## Danio rerio cd99, CD99 molecule

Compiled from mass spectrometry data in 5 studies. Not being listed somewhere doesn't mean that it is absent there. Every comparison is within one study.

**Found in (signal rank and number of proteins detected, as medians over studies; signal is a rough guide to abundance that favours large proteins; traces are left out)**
- PAC2 cells	#790 of 6400 (1 study)
- larval trunk	#1100 of 5700 (1 study)
- ventricle	#1200 of 5000 (1 study)
- atrium	#1400 of 5300 (1 study)
- sperm	#2300 of 4700 (1 study)
- eye	#1800 of 2700 (1 study)